PE O-18:0_20:3

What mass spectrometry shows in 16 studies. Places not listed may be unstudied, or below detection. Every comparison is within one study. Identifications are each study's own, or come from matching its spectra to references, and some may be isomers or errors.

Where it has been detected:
blood plasma (Homo sapiens) | 2 studies
A549 cells (Homo sapiens) | 2 studies
bone marrow-derived macrophages (Mus musculus) | 2 studies
1771 cells (Canis lupus familiaris) | 1 study
Bliley cells (Canis lupus familiaris) | 1 study
C2 cells (Canis lupus familiaris) | 1 study
CML6M cells (Canis lupus familiaris) | 1 study
CMT12 cells (Canis lupus familiaris) | 1 study
CTAC cells (Canis lupus familiaris) | 1 study
Cindy-HSA cells (Canis lupus familiaris) | 1 study
D17 cells (Canis lupus familiaris) | 1 study
Den-HSA cells (Canis lupus familiaris) | 1 study
Gracie cells (Canis lupus familiaris) | 1 study
HMPOS cells (Canis lupus familiaris) | 1 study
Moresco cells (Canis lupus familiaris) | 1 study
Nike cells (Canis lupus familiaris) | 1 study
OS24 cells (Canis lupus familiaris) | 1 study
PARKS cells (Canis lupus familiaris) | 1 study
SB cells (Canis lupus familiaris) | 1 study
STSA-1 cells (Canis lupus familiaris) | 1 study
Tyler1 cells (Canis lupus familiaris) | 1 study
Tyler2 cells (Canis lupus familiaris) | 1 study
Yamane cells (Canis lupus familiaris) | 1 study
whole body (Haemonchus contortus) | 1 study
tongue (Homo sapiens) | 1 study
A549 cells (Homo sapiens with Rickettsia parkeri) | 1 study
MCF-7 cells (Homo sapiens) | 1 study
T-47D cells (Homo sapiens) | 1 study
MIA PaCa-2 cells (Homo sapiens) | 1 study
liver (Mus musculus) | 1 study
bone marrow myeloid cells (Mus musculus) | 1 study
CD8+ T cells (Mus musculus) | 1 study
spleen (Myotis lucifugus) | 1 study
spleen (Myotis lucifugus with Pseudogymnoascus destructans) | 1 study
white adipose tissue (Myotis lucifugus) | 1 study

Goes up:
bone marrow-derived macrophages from male C57BL/6J mice; TLR4 ligand (48 h) vs untreated: 1.7-fold (n=4)
bone marrow-derived macrophages from male C57BL/6J mice; TLR9 ligand (48 h) vs no ligand, both preloaded with acetylated LDL: quantified only in TLR9 + AcLDL (n=4)
bone marrow-derived macrophages from C57BL/6J mice; TLR4 ligand (48 h) vs untreated: 1.8-fold (n=4)
bone marrow-derived macrophages from C57BL/6J mice, wild-type; TLR4 ligand vs untreated: 1.6-fold (n=4)
bone marrow-derived macrophages from C57BL/6J mice, wild-type; TLR4 ligand plus interferon-gamma vs untreated: 2.2-fold (n=4)
bone marrow-derived macrophages from mice; LPS plus IFNγ vs untreated: 1.5-fold (n=4)
activated OT-I CD8+ T cells from mice expanded in culture; phosphoethanolamine (1 day) vs control medium: 7.8-fold (n=5)
activated OT-I CD8+ T cells from mice expanded in culture; phosphoethanolamine (3 days) vs control medium: 4.1-fold (n=5)
activated OT-I CD8+ T cells from mice expanded in culture; phosphoethanolamine (5 days) vs control medium: 7.2-fold (n=5)
human MCF-7 breast cancer cells; giredestrant (1 nM, 7 days) vs DMSO: 1.6-fold (n=4)
human MCF-7 breast cancer cells; palbociclib (200 nM, 7 days) vs DMSO: 1.6-fold (n=4)
human MCF-7 breast cancer cells; giredestrant plus palbociclib (7 days) vs DMSO: 1.9-fold (n=4)
human T-47D breast cancer cells; giredestrant (1 nM, 7 days) vs DMSO: 1.6-fold (n=4)
human T-47D breast cancer cells; palbociclib (200 nM, 7 days) vs DMSO: 2.1-fold (n=4)
human T-47D breast cancer cells; giredestrant plus palbociclib (7 days) vs DMSO: 2.1-fold (n=4)

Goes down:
liver of adult male mice; chronic 10% CCl4 vs olive oil control: 1.6-fold (n=6)
liver of adult male mice; acute 5% CCl4 vs olive oil control: 1.7-fold (n=6)